Proteins of synaptoneurosomes from rat dorsal striatum [1-229 of 4582]

Synaptoneurosomes are crude subcellular fractions of brain tissue that hold sealed presynaptic terminals still attached to pieces of their postsynaptic partners. They were prepared from the dorsal striatum of rats given methamphetamine or left untreated, and this page combines both groups. Methamphetamine is a psychostimulant that releases dopamine from nerve terminals, and the dorsal striatum receives dense dopaminergic input.

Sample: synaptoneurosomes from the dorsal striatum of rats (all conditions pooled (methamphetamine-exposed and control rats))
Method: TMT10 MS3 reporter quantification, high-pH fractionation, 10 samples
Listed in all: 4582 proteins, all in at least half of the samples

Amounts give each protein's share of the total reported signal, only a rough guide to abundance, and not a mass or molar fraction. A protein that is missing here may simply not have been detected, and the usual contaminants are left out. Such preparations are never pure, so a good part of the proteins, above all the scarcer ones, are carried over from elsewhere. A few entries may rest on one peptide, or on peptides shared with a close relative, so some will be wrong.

gene	description	amount (ppm)	usual_location
Sptan1	Spectrin alpha chain, non-erythrocytic 1	12000	cytoplasm and cytoskeleton
Sptbn1	Spectrin beta chain	6700	
Cltc	Clathrin heavy chain 1	5900	cytoplasmic vesicle membrane and membrane
Stxbp1	Syntaxin-binding protein 1	5500	cytoplasm and cytosol
Atp1a3	Sodium/potassium-transporting ATPase subunit alpha-3	5400	cell membrane
Hspa8	Heat shock cognate 71 kDa protein	5300	cytoplasm and melanosome
Tuba1a	Tubulin alpha-1A chain	4700	cytoplasm and cytoskeleton
Atp1a2	Sodium/potassium-transporting ATPase subunit alpha-2	4500	membrane and cell membrane
Nsf	Vesicle-fusing ATPase	4400	cytoplasm
Dync1h1	Cytoplasmic dynein 1 heavy chain 1	3800	cytoplasm and cytoskeleton
Dpysl2	Dihydropyrimidinase-related protein 2	3800	cytoplasm and cytosol
Atp5f1a	ATP synthase F(1) complex subunit alpha, mitochondrial	3600	mitochondrion and cell membrane
Mbp	Myelin basic protein	3300	myelin membrane
Mdh2	Malate dehydrogenase, mitochondrial	3200	mitochondrion
Pkm	Pyruvate kinase PKM	3200	cytoplasm and nucleus
Ywhae	14-3-3 protein epsilon	3100	nucleus and cytoplasm
Cnp	2',3'-cyclic-nucleotide 3'-phosphodiesterase	3100	membrane and melanosome
Atp2b2	Plasma membrane calcium-transporting ATPase 2	3100	cell membrane and synapse
Syn1	Synapsin-1	3000	synapse and Golgi
Basp1	Brain acid soluble protein 1	3000	cell membrane and cell projection
Tubb2a	Tubulin beta-2A chain	2900	cytoplasm and cytoskeleton
Hspd1	60 kDa heat shock protein, mitochondrial	2900	mitochondrion
Gap43	Neuromodulin	2900	cell membrane and cell projection
Glud1	Glutamate dehydrogenase 1, mitochondrial	2900	mitochondrion and endoplasmic reticulum
Plec	Plectin	2900	cytoplasm and cytoskeleton
Gnao1	Guanine nucleotide-binding protein G(o) subunit alpha	2800	cell membrane and membrane
Eno1-ps1	phosphopyruvate hydratase	2700	
Ank2	Ankyrin 2	2700	
Atp5f1b	ATP synthase F(1) complex catalytic subunit beta, mitochondrial	2600	mitochondrion
Dnm1	Dynamin-1	2600	cytoplasmic vesicle and clathrin-coated vesicle
Gapdh	Glyceraldehyde-3-phosphate dehydrogenase	2500	cytoplasm and cytosol
Hk1	Hexokinase-1	2500	mitochondrion and cytoplasm
Ap2b1	AP-2 complex subunit beta	2400	cell membrane and membrane
Sptbn2	Spectrin beta chain, non-erythrocytic 2	2300	cytoplasm and cytoskeleton
Syp	Synaptophysin	2300	cytoplasmic vesicle and secretory vesicle
Camk2b	Calcium/calmodulin-dependent protein kinase type II subunit beta	2200	sarcoplasmic reticulum membrane and synapse
Myh10	Myosin-10	2200	cell projection and lamellipodium
Map1a	Microtubule-associated protein 1A	2200	cytoplasm and cytoskeleton
Atp1a1	Sodium/potassium-transporting ATPase subunit alpha-1	2200	cell membrane and basolateral cell membrane
Cisd1	CDGSH iron-sulfur domain-containing protein 1	2200	mitochondrion
Tomm70	Mitochondrial import receptor subunit TOM70	2200	mitochondrion
Ncam1	Neural cell adhesion molecule 1	2100	cell membrane
Slc25a4	ADP/ATP translocase 1	2100	mitochondrion and membrane
Cntn1	Contactin-1	2000	cell membrane
Hspa9	Stress-70 protein, mitochondrial	2000	mitochondrion and nucleus
Map1b	Microtubule-associated protein 1B	2000	cytoplasm and cytoskeleton
Cox5a	Cytochrome c oxidase subunit 5A, mitochondrial	2000	mitochondrion
Rab3a	Ras-related protein Rab-3A	2000	cytoplasm and cytosol
Ldha	L-lactate dehydrogenase A chain	1900	cytoplasm
Camk2a	Calcium/calmodulin-dependent protein kinase type II subunit alpha	1900	synapse and postsynaptic density
Ap2a1	AP-2 complex subunit alpha	1900	
Immt	MICOS complex subunit Mic60	1900	mitochondrion
Gls	Glutaminase kidney isoform, mitochondrial	1900	mitochondrion and cytoplasm
Stx1b	Syntaxin-1B	1900	membrane
Pgk1	Phosphoglycerate kinase 1	1900	cytoplasm and cytosol
Gdi1	Rab GDP dissociation inhibitor alpha	1900	cytoplasm and Golgi
Actn1	Alpha-actinin-1	1800	cytoplasm and cytoskeleton
Gpi	Glucose-6-phosphate isomerase	1800	cytoplasm and secreted
Snca	Alpha-synuclein	1800	cytoplasm and membrane
Atp2b1	Plasma membrane calcium-transporting ATPase 1	1800	cell membrane and basolateral cell membrane
Atp6v1a	H(+)-transporting two-sector ATPase	1800	
Syn2	Synapsin-2	1800	synapse
Macf1	Microtubule-actin cross-linking factor 1	1800	cytoplasm and cytoskeleton
Bsn	Protein bassoon	1800	cytoplasm and presynaptic active zone
Ppia	Peptidyl-prolyl cis-trans isomerase A	1700	cytoplasm and secreted
Cs	Citrate synthase, mitochondrial	1700	mitochondrion
Mapt	Microtubule-associated protein tau	1700	cytoplasm and cytosol
Calm3	Calmodulin-3	1700	cytoplasm and cytoskeleton
Septin7	Septin-7	1700	cytoplasm and chromosome
Ina	Alpha-internexin	1600	
Srcin1	SRC kinase signaling inhibitor 1	1600	cytoplasm and cytoskeleton
Aco2	Aconitate hydratase, mitochondrial	1600	mitochondrion
Ckb	Creatine kinase B-type	1600	cytoplasm and cytosol
Pacsin1	Protein kinase C and casein kinase substrate in neurons protein 1	1500	cytoplasm and cell projection
Dynll1	Dynein light chain 1, cytoplasmic	1500	cytoplasm and cytoskeleton
Sucla2	Succinate--CoA ligase	1500	
Dlg4	Disks large homolog 4	1500	cell membrane and postsynaptic density
Atp5pb	ATP synthase peripheral stalk subunit b, mitochondrial	1500	mitochondrion
Pclo	Protein piccolo	1500	presynaptic active zone
Vsnl1	Visinin-like protein 1	1500	
Crmp1	Dihydropyrimidinase-related protein 1	1500	cytoplasm and cytoskeleton
Suclg1	Succinate--CoA ligase [ADP/GDP-forming] subunit alpha, mitochondrial	1400	mitochondrion
Atp1b1	Sodium/potassium-transporting ATPase subunit beta-1	1400	cell membrane and apical cell membrane
Uqcrc2	Cytochrome b-c1 complex subunit 2, mitochondrial	1400	mitochondrion
Ap2m1	AP-2 complex subunit mu	1400	cell membrane and membrane
Map2	Microtubule-associated protein 2	1400	cytoplasm and cytoskeleton
Ap2a2	AP-2 complex subunit alpha-2	1400	cell membrane and membrane
Myo5a	Unconventional myosin-Va	1400	
Hspe1	10 kDa heat shock protein, mitochondrial	1400	mitochondrion
Rab3c	Ras-related protein Rab-3C	1300	cell membrane
Slc1a2	Excitatory amino acid transporter 2	1300	cell membrane
Rps27a	Ubiquitin-ribosomal protein eS31 fusion protein	1300	cytoplasm and nucleus
Ppp2r1a	Protein phosphatase 2 scaffold subunit A alpha	1300	
Atp6v1b2	V-type proton ATPase subunit B, brain isoform	1300	apical cell membrane and melanosome
Aldoa	Fructose-bisphosphate aldolase A	1300	cytoplasm and myofibril
Cfl1	Cofilin-1	1300	nucleus and cytoplasm
Vdac2	Non-selective voltage-gated ion channel VDAC2	1300	mitochondrion and membrane
Septin5	Septin-5	1300	cytoplasm and cytoskeleton
Opa1	Dynamin-like GTPase OPA1, mitochondrial	1300	mitochondrion
Eno2	Gamma-enolase	1200	cytoplasm and cell membrane
Pdhb	Pyruvate dehydrogenase E1 component subunit beta, mitochondrial	1200	mitochondrion
Cox7a2	Cytochrome c oxidase subunit 7A2, mitochondrial	1200	mitochondrion
Ywhaz	14-3-3 protein zeta/delta	1200	cytoplasm and melanosome
Nckap1	Nck-associated protein 1	1200	cell membrane and cell projection
Gpm6a	Neuronal membrane glycoprotein M6-a	1200	cell membrane and cell projection
Nptn	Neuroplastin	1200	cell membrane and postsynaptic density
Plp1	Myelin proteolipid protein	1200	cell membrane and myelin membrane
Baiap2	BAR/IMD domain-containing adapter protein 2	1200	cytoplasm and membrane
Ndufa9	NADH dehydrogenase [ubiquinone] 1 alpha subcomplex subunit 9, mitochondrial	1200	mitochondrion
Idh3B	Isocitrate dehydrogenase [NAD] subunit beta, mitochondrial	1200	mitochondrion
Synj1	Synaptojanin-1	1200	membrane and cytoplasm
Fasn	Fatty acid synthase	1200	cytoplasm and melanosome
Slc12a5	Solute carrier family 12 member 5	1200	cell membrane and cell projection
Hsp90ab1	Heat shock protein HSP 90-beta	1200	cytoplasm and melanosome
Ywhag	14-3-3 protein gamma	1200	cytoplasm and cytosol
Dmxl2	Dmx-like 2	1200	
Dnajc5	DnaJ homolog subfamily C member 5	1200	cytoplasm and cytosol
Cox4i1	Cytochrome c oxidase subunit 4 isoform 1, mitochondrial	1200	mitochondrion
Ndufs1	NADH-ubiquinone oxidoreductase 75 kDa subunit, mitochondrial	1200	mitochondrion
LOC690675	Similar to Cytochrome c, somatic	1100	
Hsp90aa1	Heat shock protein HSP 90-alpha	1100	nucleus and cytoplasm
Dnm1l	Dynamin-1-like protein	1100	cytoplasm and cytosol
Sod2	Superoxide dismutase [Mn], mitochondrial	1100	mitochondrion
Tufm	Elongation factor Tu, mitochondrial	1100	mitochondrion
Dld	Dihydrolipoyl dehydrogenase, mitochondrial	1100	mitochondrion and nucleus
Sdha	Succinate dehydrogenase [ubiquinone] flavoprotein subunit, mitochondrial	1100	mitochondrion
Cand1	Cullin-associated NEDD8-dissociated protein 1	1100	cytoplasm and nucleus
Atp5pd	ATP synthase peripheral stalk subunit d, mitochondrial	1100	mitochondrion
Add2	Beta-adducin	1100	cytoplasm and cytoskeleton
Palm	Paralemmin-1	1100	cell membrane and cell projection
Atp6v0d1	ATPase H+ transporting V0 subunit D1	1100	
Vcp	Transitional endoplasmic reticulum ATPase	1100	cytoplasm and cytosol
Slc25a22	Mitochondrial glutamate carrier 1	1100	mitochondrion
Prdx5	Peroxiredoxin-5, mitochondrial	1100	mitochondrion and cytoplasm
Fscn1	Fascin	1100	cytoplasm and cytosol
Epb41l3	Erythrocyte membrane protein band 4.1-like 3	1100	
Bin1	Myc box-dependent-interacting protein 1	1100	nucleus and cytoplasm
Syt1	Synaptotagmin-1	1100	cytoplasmic vesicle and secretory vesicle membrane
Pde2a	cGMP-dependent 3',5'-cyclic phosphodiesterase	1100	cell membrane and cytoplasm
Atp5f1c	ATP synthase F(1) complex subunit gamma, mitochondrial	1100	mitochondrion
Ndufs7	NADH dehydrogenase [ubiquinone] iron-sulfur protein 7, mitochondrial	1100	
Rtn3	Reticulon-3	1100	endoplasmic reticulum and Golgi
Pygb	Glycogen phosphorylase, brain form	1100	
Dpp6	A-type potassium channel modulatory protein DPP6	1000	cell membrane
Plcb1	1-phosphatidylinositol 4,5-bisphosphate phosphodiesterase beta-1	1000	nucleus and cytoplasm
Pde10a	cAMP and cAMP-inhibited cGMP 3',5'-cyclic phosphodiesterase 10A	1000	cytoplasm and cytosol
Atp6v0a1	V-type proton ATPase 116 kDa subunit a 1	1000	cytoplasmic vesicle and clathrin-coated vesicle membrane
Napb	Beta-soluble NSF attachment protein	1000	membrane
Prkar2b	cAMP-dependent protein kinase type II-beta regulatory subunit	1000	cytoplasm and cell membrane
Hspa4	Heat shock 70 kDa protein 4	1000	cytoplasm
Vdac1	Non-selective voltage-gated ion channel VDAC1	1000	mitochondrion and cell membrane
Lrpprc	Leucine-rich PPR motif-containing protein, mitochondrial	1000	mitochondrion and nucleus
Calr	Calreticulin	1000	endoplasmic reticulum and cytoplasm
Cltb	Clathrin light chain B	1000	cytoplasmic vesicle membrane and membrane
Ldhb	L-lactate dehydrogenase B chain	1000	cytoplasm and mitochondrion
Nefl	Neurofilament light polypeptide	1000	cell projection and axon
Rac1	Ras-related C3 botulinum toxin substrate 1	1000	cell membrane and melanosome
Ndufa4	NDUFA4, mitochondrial complex associated	1000	
Dlg1	Disks large homolog 1	990	cell membrane and basolateral cell membrane
Epb41l2	Erythrocyte membrane protein band 4.1-like 2	990	
Rab2a	Ras-related protein Rab-2A	970	endoplasmic reticulum and melanosome
Gnb1	Guanine nucleotide-binding protein G(I)/G(S)/G(T) subunit beta-1	970	
Rab1A	Ras-related protein Rab-1A	970	Golgi and endoplasmic reticulum
Snap25	Synaptosomal-associated protein 25	970	cytoplasm and perinuclear region
Ppp3ca	Protein phosphatase 3 catalytic subunit alpha	960	cytoplasm and cell membrane
Atp5po	ATP synthase peripheral stalk subunit OSCP, mitochondrial	960	mitochondrion
Alcam	CD166 antigen	960	cell membrane and cell projection
Ogdh	2-oxoglutarate dehydrogenase complex component E1	950	mitochondrion and nucleus
Ndufc2	NADH dehydrogenase [ubiquinone] 1 subunit C2	950	
Ckmt1	Creatine kinase U-type, mitochondrial	950	mitochondrion
Mpc2	Mitochondrial pyruvate carrier 2	940	mitochondrion
Tkt	Transketolase	940	
Aldh5a1	Succinate-semialdehyde dehydrogenase, mitochondrial	940	mitochondrion
Amph	Amphiphysin	930	cytoplasmic vesicle and secretory vesicle
Phb1	Prohibitin 1	930	mitochondrion and nucleus
Erc2	ERC protein 2	930	cytoplasm and synapse
Dpysl3	Dihydropyrimidinase-related protein 3	920	cytoplasm and cell projection
Atp2a2	Sarcoplasmic/endoplasmic reticulum calcium ATPase 2	920	endoplasmic reticulum and sarcoplasmic reticulum membrane
Cox6c2	Cytochrome c oxidase subunit 6C-2	920	mitochondrion
Tpi1	Triosephosphate isomerase	920	cytoplasm
Lsamp	Limbic system-associated membrane protein	920	cell membrane
Ncam2	Neural cell adhesion molecule 2	910	
Sod1	Superoxide dismutase [Cu-Zn]	910	cytoplasm and nucleus
Sv2b	Synaptic vesicle glycoprotein 2B	900	cytoplasmic vesicle and secretory vesicle
Mdh1	Malate dehydrogenase, cytoplasmic	900	cytoplasm and cytosol
Rtn1	Reticulon-1	900	endoplasmic reticulum and Golgi
Dlg2	Disks large homolog 2	900	cell membrane and postsynaptic density
Gdi2	Rab GDP dissociation inhibitor beta	900	cytoplasm and membrane
Idh3a	Isocitrate dehydrogenase [NAD] subunit alpha, mitochondrial	900	mitochondrion
Rap1gds1	Rap1 GTPase-GDP dissociation stimulator 1	890	
Hsph1	Heat shock protein 105 kDa	890	cytoplasm
Tuba4a	Tubulin alpha-4A chain	890	cytoplasm and cytoskeleton
Pfkp	ATP-dependent 6-phosphofructokinase, platelet type	880	cytoplasm
Map6	Microtubule-associated protein 6	870	cytoplasm and cytoskeleton
Sh3gl2	Endophilin-A1	870	cytoplasm and membrane
Epb41l1	Band 4.1-like protein 1	870	cytoplasm and cytoskeleton
Abat	4-aminobutyrate aminotransferase, mitochondrial	870	mitochondrion
Npepps	Aminopeptidase	870	
P56571	ES1 protein homolog, mitochondrial	860	mitochondrion
Dctn1	Dynactin subunit 1	860	cytoplasm and cytoskeleton
Ndufb10	NADH dehydrogenase [ubiquinone] 1 beta subcomplex subunit 10	860	
Flot2	Flotillin-2	860	membrane and endosome
Slc25a12	Electrogenic aspartate/glutamate antiporter SLC25A12, mitochondrial	860	mitochondrion
Actc1	Actin, alpha cardiac muscle 1	850	cytoplasm and cytoskeleton
Tln2	Talin 2	850	
Gda	Guanine deaminase	850	
Pgam1	Phosphoglycerate mutase 1	850	
Uqcrc1	Cytochrome b-c1 complex subunit 1, mitochondrial	850	mitochondrion
Aak1	AP2-associated protein kinase 1	840	cell membrane and membrane
Got2	Aspartate aminotransferase, mitochondrial	840	mitochondrion and cell membrane
Atp6v1e1	V-type proton ATPase subunit E 1	840	apical cell membrane and cytoplasmic vesicle
Cend1	Cell cycle exit and neuronal differentiation protein 1	830	membrane
Rala	Ras-related protein Ral-A	830	cell membrane and cleavage furrow
Stx1a	Syntaxin-1A	830	cytoplasmic vesicle and secretory vesicle
Slc8a2	Sodium/calcium exchanger 2	820	cell membrane and basolateral cell membrane
Pdha1	Pyruvate dehydrogenase E1 component subunit alpha, somatic form, mitochondrial	820	mitochondrion
Plxna4	Plexin A4	820	
Chchd3	Coiled-coil-helix-coiled-coil-helix domain containing 3	810	
Slc25a3	Solute carrier family 25 member 3	810	mitochondrion
Shank3	SH3 and multiple ankyrin repeat domains protein 3	810	cytoplasm and postsynaptic density
Rtn4	Reticulon-4	810	endoplasmic reticulum and cell membrane
Cacna2d1	Voltage-dependent calcium channel subunit alpha-2/delta-1	810	membrane and cell membrane
Gprin1	G protein-regulated inducer of neurite outgrowth 1	810	
Phb2	Prohibitin-2	810	mitochondrion and cytoplasm
Cox5b	Cytochrome c oxidase subunit 5B, mitochondrial	800	mitochondrion
Akap5	A-kinase anchor protein 5	800	postsynaptic recycling endosome membrane and cell projection
Gnai2	Guanine nucleotide-binding protein G(i) subunit alpha-2	800	cytoplasm and cell membrane
Ndufb5	NADH dehydrogenase [ubiquinone] 1 beta subcomplex subunit 5, mitochondrial	800	
Ndufa13	NADH dehydrogenase [ubiquinone] 1 alpha subcomplex subunit 13	790	

The most abundant proteins include the spectrin cytoskeleton, clathrin, the vesicle-release machinery (Stxbp1, Nsf, synapsin-1, synaptophysin, dynamin-1) and the neuronal sodium pump Atp1a3, as expected of a synaptic preparation. Mitochondrial enzymes and ATP synthase subunits rank high, consistent with the many mitochondria inside nerve terminals. Myelin proteins such as myelin basic protein and Cnp are also prominent, a reminder that this crude fraction carries some myelin along with the synapses.